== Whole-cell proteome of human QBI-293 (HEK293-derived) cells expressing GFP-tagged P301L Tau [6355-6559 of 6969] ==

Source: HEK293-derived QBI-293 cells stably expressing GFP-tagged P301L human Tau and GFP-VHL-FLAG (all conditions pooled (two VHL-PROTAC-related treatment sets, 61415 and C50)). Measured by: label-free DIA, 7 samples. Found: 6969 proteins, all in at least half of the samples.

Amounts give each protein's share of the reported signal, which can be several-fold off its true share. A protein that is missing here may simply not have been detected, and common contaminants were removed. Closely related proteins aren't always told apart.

6355. AFAP1 [Q8N556] | 4.9 ppm, detected in 6 of 7
6356. ADCY3 [O60266] | 4.9 ppm
6357. NFATC4 [Q14934] | 4.9 ppm
6358. TBC1D17 [Q9HA65] | 4.9 ppm
6359. WDR62 [O43379] | 4.9 ppm
6360. ADGRG2 [Q8IZP9] | 4.9 ppm
6361. PSEN1 [P49768] | 4.9 ppm
6362. MFSD10 [Q14728] | 4.9 ppm
6363. SNX11 [Q9Y5W9] | 4.9 ppm
6364. DCAF11 [Q8TEB1] | 4.9 ppm
6365. MINDY1 [Q8N5J2] | 4.9 ppm
6366. NEK4 [P51957] | 4.9 ppm
6367. BCL9L [Q86UU0] | 4.9 ppm
6368. C2CD2L [O14523] | 4.9 ppm
6369. C6orf47 [O95873] | 4.8 ppm
6370. KBTBD2 [Q8IY47] | 4.8 ppm
6371. NFAT5 [O94916] | 4.8 ppm
6372. FLCN [Q8NFG4] | 4.8 ppm
6373. CABIN1 [Q9Y6J0] | 4.8 ppm
6374. ZCCHC2 [Q9C0B9] | 4.8 ppm, detected in 6 of 7
6375. EXTL3 [O43909] | 4.8 ppm
6376. SSH1 [Q8WYL5] | 4.8 ppm
6377. NRBP2 [Q9NSY0] | 4.8 ppm
6378. ZNF292 [O60281] | 4.8 ppm
6379. MARCHF7 [Q9H992] | 4.8 ppm
6380. NKX2-4 [Q9H2Z4] | 4.8 ppm
6381. NR2C2 [P49116] | 4.8 ppm
6382. ARL6 [Q9H0F7] | 4.8 ppm
6383. MRFAP1L2 [B2RBV5] | 4.8 ppm
6384. EXT1 [Q16394] | 4.8 ppm
6385. ACAD10 [Q6JQN1] | 4.8 ppm
6386. ZFYVE9 [O95405] | 4.8 ppm
6387. LGR4 [Q9BXB1] | 4.8 ppm
6388. HEG1 [Q9ULI3] | 4.7 ppm
6389. MLXIP [Q9HAP2] | 4.7 ppm
6390. ZZZ3 [Q8IYH5] | 4.7 ppm
6391. PTPN6 [P29350] | 4.7 ppm
6392. TRAF3IP1 [Q8TDR0] | 4.7 ppm
6393. NATD1 [Q8N6N6] | 4.7 ppm
6394. TMEM63B [Q5T3F8] | 4.7 ppm
6395. NAXD [Q8IW45] | 4.7 ppm
6396. IFI30 [P13284] | 4.7 ppm
6397. VLDLR [P98155] | 4.7 ppm
6398. SHROOM3 [Q8TF72] | 4.7 ppm
6399. LIN37 [Q96GY3] | 4.7 ppm
6400. DEPDC1B [Q8WUY9] | 4.7 ppm
6401. ZFP37 [Q9Y6Q3] | 4.7 ppm
6402. SECISBP2 [Q96T21] | 4.7 ppm
6403. RALGAPA2 [Q2PPJ7] | 4.7 ppm
6404. RASSF8 [Q8NHQ8] | 4.7 ppm
6405. TASOR2 [Q5VWN6] | 4.7 ppm
6406. PDCD7 [Q8N8D1] | 4.7 ppm
6407. RFWD3 [Q6PCD5] | 4.6 ppm
6408. RNF187 [Q5TA31] | 4.6 ppm
6409. TRIM3 [O75382] | 4.6 ppm
6410. ID3 [Q02535] | 4.6 ppm
6411. ZNFX1 [Q9P2E3] | 4.6 ppm
6412. RAB28 [P51157] | 4.6 ppm
6413. MOCOS [Q96EN8] | 4.6 ppm, detected in 6 of 7
6414. RECQL4 [O94761] | 4.6 ppm
6415. TBC1D12 [O60347] | 4.6 ppm
6416. ABL1 [P00519] | 4.6 ppm
6417. CELSR1 [Q9NYQ6] | 4.6 ppm
6418. OGFOD2 [Q6N063] | 4.6 ppm
6419. PKNOX1 [P55347] | 4.6 ppm
6420. TRIM4 [Q9C037] | 4.6 ppm, detected in 5 of 7
6421. NOL3 [O60936] | 4.6 ppm
6422. CCDC32 [Q9BV29] | 4.6 ppm
6423. GRAMD1A [Q96CP6] | 4.6 ppm
6424. NQO1 [P15559] | 4.6 ppm
6425. OSCP1 [Q8WVF1] | 4.6 ppm
6426. RNF168 [Q8IYW5] | 4.6 ppm
6427. COL4A2 [P08572] | 4.6 ppm
6428. N4BP2 [Q86UW6] | 4.5 ppm
6429. RBIS [Q8N0T1] | 4.5 ppm, detected in 6 of 7
6430. MOB2 [Q70IA6] | 4.5 ppm
6431. CENPK [Q9BS16] | 4.5 ppm
6432. ERBB2 [P04626] | 4.5 ppm
6433. SSH2 [Q76I76] | 4.5 ppm
6434. MOSPD2 [Q8NHP6] | 4.5 ppm
6435. AIG1 [Q9NVV5] | 4.5 ppm
6436. CENPI [Q92674] | 4.5 ppm, detected in 6 of 7
6437. PWWP2A [Q96N64] | 4.5 ppm
6438. NAA80 [Q93015] | 4.5 ppm
6439. ADGRL3 [Q9HAR2] | 4.5 ppm
6440. TROAP [Q12815] | 4.5 ppm
6441. ASPM [Q8IZT6] | 4.5 ppm
6442. STIM2 [Q9P246] | 4.5 ppm
6443. NYNRIN [Q9P2P1] | 4.5 ppm
6444. SENP8 [Q96LD8] | 4.5 ppm
6445. IGFBP2 [P18065] | 4.5 ppm
6446. TNFAIP2 [Q03169] | 4.5 ppm
6447. MAN2C1 [Q9NTJ4] | 4.5 ppm
6448. JAG1 [P78504] | 4.5 ppm
6449. PTPRE [P23469] | 4.4 ppm
6450. PPP1R12C [Q9BZL4] | 4.4 ppm
6451. NPTX1 [Q15818] | 4.4 ppm
6452. SHARPIN [Q9H0F6] | 4.4 ppm
6453. PAX6 [P26367] | 4.4 ppm
6454. NUDT14 [O95848] | 4.4 ppm
6455. ZMAT5 [Q9UDW3] | 4.4 ppm, detected in 6 of 7
6456. RYBP [Q8N488] | 4.4 ppm
6457. SEMA4F [O95754] | 4.4 ppm
6458. AMOT [Q4VCS5] | 4.4 ppm
6459. MICAL1 [Q8TDZ2] | 4.4 ppm
6460. CSTB [P04080] | 4.4 ppm
6461. RNF10 [Q8N5U6] | 4.4 ppm
6462. TGFBR1 [P36897] | 4.4 ppm
6463. PPP3CC [P48454] | 4.4 ppm
6464. PDE5A [O76074] | 4.4 ppm
6465. USP20 [Q9Y2K6] | 4.4 ppm
6466. DNAJB14 [Q8TBM8] | 4.3 ppm
6467. COA1 [Q9GZY4] | 4.3 ppm, detected in 6 of 7
6468. CYRIA [Q9H0Q0] | 4.3 ppm
6469. APBB2 [Q92870] | 4.3 ppm
6470. ZNF460 [Q14592] | 4.3 ppm
6471. CHD6 [Q8TD26] | 4.3 ppm
6472. ZNF518B [Q9C0D4] | 4.3 ppm
6473. ACOX3 [O15254] | 4.3 ppm
6474. TRPS1 [Q9UHF7] | 4.3 ppm
6475. POM121 [Q96HA1] | 4.3 ppm
6476. DENND4A [Q7Z401] | 4.3 ppm
6477. TOPORS [Q9NS56] | 4.3 ppm
6478. MTMR9 [Q96QG7] | 4.3 ppm, detected in 6 of 7
6479. ITGB5 [P18084] | 4.3 ppm
6480. ITPRIP [Q8IWB1] | 4.3 ppm
6481. SPRYD4 [Q8WW59] | 4.3 ppm
6482. ATF2 [P15336] | 4.3 ppm
6483. MAP3K6 [O95382] | 4.2 ppm
6484. MOB3B [Q86TA1] | 4.2 ppm
6485. PTDSS1 [P48651] | 4.2 ppm
6486. ROR1 [Q01973] | 4.2 ppm
6487. SRF [P11831] | 4.2 ppm
6488. RAPGEF2 [Q9Y4G8] | 4.2 ppm
6489. GNA12 [Q03113] | 4.2 ppm, detected in 5 of 7
6490. MAP2K5 [Q13163] | 4.2 ppm
6491. ITGB3BP [Q13352] | 4.2 ppm, detected in 6 of 7
6492. CCHCR1 [Q8TD31] | 4.2 ppm
6493. NGRN [Q9NPE2] | 4.2 ppm
6494. ZC3H10 [Q96K80] | 4.2 ppm
6495. UNC93B1 [Q9H1C4] | 4.2 ppm
6496. LACTB [P83111] | 4.2 ppm
6497. PICK1 [Q9NRD5] | 4.2 ppm
6498. MMS22L [Q6ZRQ5] | 4.2 ppm
6499. FCHO2 [Q0JRZ9] | 4.2 ppm, detected in 6 of 7
6500. STAM2 [O75886] | 4.1 ppm
6501. FBXW5 [Q969U6] | 4.1 ppm
6502. NUDT15 [Q9NV35] | 4.1 ppm
6503. FBXO28 [Q9NVF7] | 4.1 ppm
6504. TBC1D31 [Q96DN5] | 4.1 ppm
6505. MED31 [Q9Y3C7] | 4.1 ppm
6506. CEP72 [Q9P209] | 4.1 ppm
6507. NBR1 [Q14596] | 4.1 ppm
6508. PDE3B [Q13370] | 4.1 ppm, detected in 6 of 7
6509. RWDD4 [Q6NW29] | 4.1 ppm, detected in 6 of 7
6510. ZNF689 [Q96CS4] | 4.1 ppm
6511. ZBTB9 [Q96C00] | 4.1 ppm
6512. ZNF71 [Q9NQZ8] | 4.1 ppm
6513. WWC2 [Q6AWC2] | 4.1 ppm
6514. DOCK5 [Q9H7D0] | 4 ppm
6515. IL17RA [Q96F46] | 4 ppm
6516. SCAPER [Q9BY12] | 4 ppm
6517. TMEM163 [Q8TC26] | 4 ppm
6518. COL4A1 [P02462] | 4 ppm
6519. LTBP3 [Q9NS15] | 4 ppm
6520. COBL [O75128] | 4 ppm
6521. CCDC102A [Q96A19] | 4 ppm
6522. INO80 [Q9ULG1] | 4 ppm
6523. HJURP [Q8NCD3] | 4 ppm
6524. ZCCHC7 [Q8N3Z6] | 4 ppm, detected in 6 of 7
6525. OMA1 [Q96E52] | 4 ppm
6526. HOMER1 [Q86YM7] | 4 ppm
6527. DPP8 [Q6V1X1] | 4 ppm
6528. NPHP3 [Q7Z494] | 4 ppm
6529. DNAJC6 [O75061] | 4 ppm
6530. TMEM59 [Q9BXS4] | 3.9 ppm
6531. FAM118A [Q9NWS6] | 3.9 ppm
6532. MARK4 [Q96L34] | 3.9 ppm
6533. CMPK2 [Q5EBM0] | 3.9 ppm
6534. TMEM102 [Q8N9M5] | 3.9 ppm
6535. WNK3 [Q9BYP7] | 3.9 ppm
6536. DNASE1L1 [P49184] | 3.9 ppm
6537. ZNF8 [P17098] | 3.9 ppm
6538. PIAS3 [Q9Y6X2] | 3.9 ppm
6539. PLCH1 [Q4KWH8] | 3.9 ppm
6540. CNNM2 [Q9H8M5] | 3.9 ppm
6541. IFT56 [A0AVF1] | 3.9 ppm
6542. GTF3A [Q92664] | 3.9 ppm
6543. NCOA3 [Q9Y6Q9] | 3.9 ppm
6544. HOMER3 [Q9NSC5] | 3.9 ppm
6545. JMJD1C [Q15652] | 3.9 ppm
6546. LRP6 [O75581] | 3.9 ppm
6547. NBEA [Q8NFP9] | 3.8 ppm
6548. EPC2 [Q52LR7] | 3.8 ppm
6549. ULBP2 [Q9BZM5] | 3.8 ppm, detected in 4 of 7
6550. TMEM161B [Q8NDZ6] | 3.8 ppm, detected in 5 of 7
6551. SERPINA10 [Q9UK55] | 3.8 ppm
6552. RSRC1 [Q96IZ7] | 3.8 ppm
6553. ARHGEF5 [Q12774] | 3.8 ppm
6554. SPATA33 [Q96N06] | 3.8 ppm
6555. CRCP [O75575] | 3.8 ppm
6556. OSBPL10 [Q9BXB5] | 3.8 ppm
6557. EEPD1 [Q7L9B9] | 3.8 ppm
6558. TMEM135 [Q86UB9] | 3.8 ppm
6559. ZFYVE26 [Q68DK2] | 3.8 ppm, detected in 5 of 7